## Helicobacter pylori lpxD UDP-3-O-acylglucosamine N-acyltransferase

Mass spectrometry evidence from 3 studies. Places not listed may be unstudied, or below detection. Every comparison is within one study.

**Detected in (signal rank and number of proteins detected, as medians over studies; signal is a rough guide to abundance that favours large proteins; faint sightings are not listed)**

cultured cells [rank 380 of 1100 (3 studies, 350 to 570)]

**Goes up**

trypsin shaving vs no trypsin, 10 min, unfixed cells [shaving supernatant of live Helicobacter pylori strain J99 cells]: 6.8x (n=4)
trypsin shaving vs no trypsin, 20 min, unfixed cells [shaving supernatant of live Helicobacter pylori strain J99 cells]: 6.4x (n=4)
trypsin shaving vs no trypsin, 30 min, unfixed cells [shaving supernatant of live Helicobacter pylori strain J99 cells]: 11x (n=4)
trypsin shaving vs no trypsin, 10 min, PFA-fixed cells [shaving supernatant of live Helicobacter pylori strain J99 cells]: 2.5x (n=4); this study has 2 more such comparisons